## NBP35, Cytosolic Fe-S cluster assembly factor NBP35 in Arabidopsis thaliana

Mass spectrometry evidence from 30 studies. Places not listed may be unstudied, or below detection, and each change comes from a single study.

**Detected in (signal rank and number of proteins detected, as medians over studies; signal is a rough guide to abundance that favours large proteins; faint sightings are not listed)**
* seed [#1500 of 7800 (1 study)]
* mature pollen [#1200 of 3700 (1 study)]
* cultured cells [#1400 of 3500 (3 studies, 920 to 2300)]
* seedling [#1900 of 5000 (11 studies, middle half 1700 to 2300)]
* root [#2200 of 6600 (5 studies, 1100 to 2800)]
* shoot [#2000 of 5200 (4 studies, 1400 to 2800)]
* dry seed [#1600 of 2800 (1 study)]
* cell suspension culture [#2300 of 4800 (1 study)]
* whole plant [#2300 of 4600 (4 studies, 1800 to 3300)]
* leaf epidermis (Arabidopsis thaliana with Fusarium graminearum) [#2100 of 3600 (1 study)]

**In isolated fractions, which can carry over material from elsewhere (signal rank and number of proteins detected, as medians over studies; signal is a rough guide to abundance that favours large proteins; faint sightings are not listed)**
* cell suspension culture, soluble fraction [#610 of 6000 (1 study)]
* seed, polysomes [#1800 of 6400 (1 study)]

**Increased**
* nitrogen starvation vs control with nitrogen, in atg5 knockout — Arabidopsis thaliana plants — 1.6-fold (n=4)

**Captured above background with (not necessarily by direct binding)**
* CASP1-TurboID vs plasma membrane TurboID (SYP122) — streptavidin pull-downs from roots of Arabidopsis thaliana seedlings fed biotin — quantified only in CASP1-TurboID (n=3)